Mus musculus Ataxin-2 (Atxn2) (entries 1 to 175 of 351)

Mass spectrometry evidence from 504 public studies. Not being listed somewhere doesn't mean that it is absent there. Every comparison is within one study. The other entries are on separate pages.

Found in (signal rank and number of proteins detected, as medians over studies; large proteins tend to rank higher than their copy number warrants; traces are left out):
• MH22a cells: #470 of 6300 (1 study)
• diaphragm: #870 of 6100 (1 study)
• B16-F10 cells: #1200 of 7400 (1 study)
• cortical astrocytes: #1100 of 6500 (1 study)
• posterior presomitic mesoderm: #1200 of 7400 (1 study)
• ML-1 cells: #1200 of 7000 (1 study)
• KP-1 cells: #890 of 3600 (1 study)
• podocytes: #1300 of 7400 (1 study)
• cortical neurons (Mus musculus with West Nile virus): #1100 of 4800 (1 study)
• CGR8 cells: #1200 of 6000 (1 study)
• E0771 cells: #1300 of 6000 (1 study)
• anterior presomitic mesoderm: #1400 of 7500 (1 study)
• embryonic cerebral cortex: #1300 of 6200 (2 studies, 510 to 2100)
• adipose tissue: #1400 of 6500 (1 study)
• spinal cord stem cell cultures: #1200 of 4900 (1 study)
• somites: #1500 of 7500 (1 study)
• spinal cord neural stem cells: #1300 of 5400 (1 study)
• cortical neurons: #1400 of 5800 (6 studies, 1100 to 3200)
• muscle stem cells: #1500 of 6900 (1 study)
• calvaria: #1300 of 4600 (1 study)
• muscle satellite cells: #960 of 2700 (1 study)
• Pfa1 cells: #1200 of 4100 (1 study)
• head: #1400 of 5800 (1 study)
• NIH-3T3 cells: #1400 of 4900 (7 studies, 980 to 2400)
• LLC cells: #1500 of 5500 (1 study)
• mIMCD-3 cells: #1400 of 5100 (2 studies, 1400 to 1500)
• primary myoblasts: #1400 of 5000 (2 studies, 960 to 1900)
• frontal cortex: #1500 of 5400 (2 studies, 1200 to 1800)
• embryonic fibroblasts: #1600 of 5900 (22 studies, middle half 1400 to 2100)
• thalamus: #2000 of 8800 (1 study)
• heart left ventricle: #1400 of 4200 (3 studies, 1300 to 1400)
• B16 cells: #1600 of 5600 (1 study)
• olfactory bulb: #1500 of 5200 (2 studies, 1300 to 1800)
• prefrontal cortex: #1600 of 5600 (4 studies, 1500 to 2800)
• colon epithelial cells: #1700 of 5800 (4 studies, 1300 to 3300)
• brown adipose tissue: #1600 of 5300 (6 studies, 900 to 2000)
• kidney medullary cells: #1400 of 4200 (1 study)
• forebrain excitatory neurons: #1500 of 4700 (1 study)
• tenocytes: #1800 of 6200 (1 study)
• embryo head: #2000 of 7400 (1 study)
• LM3 cells: #1700 of 5800 (1 study)
• N9 microglia: #1800 of 6300 (1 study)
• Paneth cells (Mus musculus with Salmonella enterica): #1600 of 4600 (1 study)
• C2C12 cells: #2000 of 7200 (1 study)
• dorsal root ganglion: #2100 of 7900 (3 studies, 2000 to 2300)
• hippocampal neurons: #2000 of 7300 (2 studies, 1800 to 2300)
• immortalized macrophages: #1000 of 1900 (1 study)
• cultured hippocampal neurons: #1600 of 4400 (1 study)
• CLU177 cells: #1500 of 4100 (1 study)
• lung tumor-derived cells: #1000 of 1800 (1 study)
• KPK cells: #1500 of 3700 (1 study)
• primary neurons: #2300 of 9200 (1 study)
• hepatoma cells: #2300 of 8600 (1 study)
• pancreatic cancer cells: #2100 of 7100 (1 study)
• C2C12 myotubes: #1800 of 5400 (2 studies)
• cerebral cortex: #2000 of 6300 (11 studies, middle half 1600 to 2400)
• midbrain: #1800 of 5100 (1 study)
• Paneth cells: #1700 of 4600 (1 study)
• hepatocytes: #1600 of 3900 (5 studies, 1200 to 2700)
• intestinal organoids: #1800 of 5300 (2 studies, 940 to 2700)
• MEF cells: #1800 of 5100 (1 study)
• neural progenitor cells: #1700 of 4600 (2 studies, 1200 to 2200)
• lung adenocarcinoma cells: #1900 of 5500 (1 study)
• forebrain: #2200 of 7600 (1 study)
• RIL-175 cells: #1100 of 1900 (1 study)
• cancer-associated fibroblasts: #1900 of 5500 (1 study)
• CT26 cells: #1200 of 2100 (1 study)
• NSC-34 cells: #2100 of 6300 (1 study)
• lymph node T cells: #2200 of 7000 (1 study)
• alveolar type 2 cells: #1600 of 3700 (1 study)
• liver sinusoidal endothelial cells: #2100 of 6500 (1 study)
• MPC3 cells: #1300 of 2500 (1 study)
• pancreas: #2200 of 7000 (3 studies, 1500 to 2800)
• left atrium: #1900 of 5300 (2 studies, 1800 to 2000)
• lung fibroblasts: #2300 of 7100 (1 study)
• retinal progenitor cells: #1900 of 4700 (1 study)
• Th17 cells: #2100 of 6000 (1 study)
• neuroblastoma tumor: #2500 of 8200 (2 studies, 1600 to 3300)
• MutuDC cells: #2200 of 6400 (1 study)
• cortex: #2200 of 6700 (1 study)
• testis: #2300 of 7200 (5 studies, 1700 to 3700)
• liver: #2000 of 5200 (69 studies, middle half 1500 to 2300)
• TtT/GF cells: #1200 of 2000 (1 study)
• cardiac endothelial cells: #1300 of 2100 (1 study)
• osteoclasts: #1600 of 3400 (1 study)
• induced regulatory T cells: #1700 of 3800 (1 study)
• spermatocytes: #2300 of 7000 (1 study)
• right atrium: #2100 of 5500 (2 studies)
• Neuro-2a cells: #2000 of 5200 (2 studies, 1700 to 2400)
• fibroblasts: #2300 of 6400 (2 studies, 2000 to 2500)
• striatum: #2200 of 6100 (6 studies, 1500 to 3800)
• neocortex: #2100 of 5100 (1 study)
• reticulocytes: #1300 of 1900 (1 study)
• hippocampal CA pyramidal cell layer: #1800 of 3800 (1 study)
• gastruloids: #2100 of 5000 (1 study)
• skin fibroblasts: #2100 of 5400 (1 study)
• heart: #1900 of 4100 (25 studies, middle half 1700 to 2300)
• cerebellum: #2200 of 5700 (8 studies, middle half 1900 to 3200)
• Th2 cells: #2500 of 7200 (2 studies, 2000 to 2900)
• dentate gyrus: #1800 of 3800 (2 studies, 1600 to 2000)
• bEnd.3 cells: #2100 of 5300 (2 studies, 2000 to 2300)
• muscle: #1700 of 3500 (2 studies, 1600 to 1900)
• brain: #2200 of 5800 (31 studies, middle half 1700 to 2800)
• iKras PDAC cells: #2100 of 5100 (1 study)
• spermatogonia: #2300 of 5900 (2 studies, 2100 to 2500)
• corpus callosum: #2100 of 5100 (2 studies, 1300 to 2900)
• embryo: #2200 of 5400 (2 studies, 1600 to 2800)
• colon epithelium (Mus musculus with Citrobacter rodentium): #2400 of 6300 (1 study)
• mammary tumor cells: #1600 of 2700 (1 study)
• right ventricle: #2100 of 4900 (3 studies, 1700 to 2300)
• blood progenitor cells: #2800 of 8300 (1 study)
• cardiac outflow tract: #2400 of 6200 (1 study)
• retina: #2100 of 4600 (8 studies, middle half 1900 to 2900)
• IMG microglial cells: #2700 of 7700 (2 studies, 2600 to 2800)
• hippocampus: #2300 of 5700 (20 studies, middle half 2000 to 2900)
• brainstem: #2200 of 5000 (2 studies, 1300 to 3000)
• skeletal muscle: #2000 of 4200 (6 studies, 1000 to 2900)
• NCU10K cells: #1900 of 3600 (1 study)
• astrocytes: #2600 of 6800 (2 studies, 2500 to 2600)
• embryonic stem cells: #2200 of 5000 (22 studies, middle half 1700 to 2400)
• T cells: #2600 of 6800 (2 studies, 2100 to 3100)
• left ventricle: #2200 of 4800 (5 studies, 640 to 2300)
• proximal colon: #2400 of 5900 (1 study)
• immortalized bone marrow-derived macrophages: #2100 of 4400 (3 studies, 1200 to 2500)
• muscle-tendon junction: #1900 of 3400 (1 study)
• glomeruli: #3200 of 9700 (1 study)
• cortical cultures: #1700 of 2700 (2 studies, 660 to 2700)
• primary hepatocytes: #2300 of 4900 (2 studies, 2100 to 2400)
• bone marrow-derived macrophages: #2600 of 6300 (5 studies, 1500 to 3300)
• colon: #2800 of 7500 (5 studies, 620 to 4000)
• intestinal epithelial cells: #2800 of 7300 (1 study)
• neural stem cells: #2100 of 4000 (3 studies, 2000 to 2100)
• ventral tegmental area: #1900 of 3200 (1 study)
• RAW264.7 cells: #2300 of 4900 (3 studies, 1900 to 2800)
• mast cells: #2700 of 6600 (1 study)
• Hepa 1-6 cells: #2600 of 6100 (2 studies, 2400 to 2800)
• spleen: #3000 of 8100 (7 studies, 800 to 4800)
• calvarial osteoblasts: #2400 of 4800 (1 study)
• blastocyst: #2300 of 4400 (3 studies, 1100 to 2300)
• BMA3.1A7 cells: #2600 of 5500 (1 study)
• pancreatic cancer organoids: #2500 of 5100 (1 study)
• lung tumor: #2500 of 5000 (2 studies, 2000 to 2900)
• small cell lung cancer cells: #2700 of 5700 (1 study)
• ovary: #2900 of 6900 (2 studies, 2400 to 3500)
• round spermatids: #2800 of 6100 (2 studies, 2100 to 3400)
• distal colon: #2800 of 6000 (1 study)
• nucleus pulposus: #2300 of 4300 (1 study)
• intestinal crypts: #2300 of 4100 (1 study)
• activated splenocytes: #2500 of 5000 (1 study)
• inhibitory forebrain neurons: #2200 of 3800 (1 study)
• activated CD4+ T cells: #2400 of 4400 (1 study)
• CD8+ T cells: #3000 of 6900 (9 studies, middle half 2500 to 3700)
• pluripotent stem cells: #3000 of 7000 (1 study)
• soleus muscle: #2500 of 4900 (4 studies, 1700 to 2800)
• gastrocnemius muscle: #2200 of 3800 (4 studies, 1700 to 2800)
• neural retina: #2900 of 6200 (2 studies, 2400 to 3500)
• bone marrow inflammatory monocytes: #3000 of 6700 (1 study)
• pancreatic epithelial cells: #2700 of 5400 (1 study)
• sciatic nerve: #3100 of 6700 (4 studies, 1600 to 3700)
• spinal cord: #2100 of 3300 (3 studies, 880 to 2700)
• kidney: #2900 of 5800 (18 studies, middle half 2000 to 3500)
• pericytes: #2700 of 5000 (1 study)
• nucleus accumbens: #2800 of 5400 (1 study)
• AML12 cells: #2400 of 4100 (3 studies, 2400 to 2900)
• cortico-hippocampal neurons: #2400 of 3800 (1 study)
• cortical GFP-negative cells: #2200 of 3200 (1 study)
• cortical cultures (Mus musculus with Human alphaherpesvirus 1): #2500 of 4100 (1 study)
• ileum: #3000 of 6100 (1 study)
• intestine: #3400 of 7600 (3 studies, 2900 to 3800)
• BV-2 cells: #3000 of 6200 (3 studies, 1400 to 3800)
• granulosa cells: #2200 of 3200 (1 study)
• microglia: #3300 of 7000 (5 studies, 3000 to 5000)
• cultured microglia: #3300 of 7000 (1 study)
• GT1-7 cells: #2400 of 3700 (1 study)
• dentate gyrus granule cell layer: #2500 of 3700 (1 study)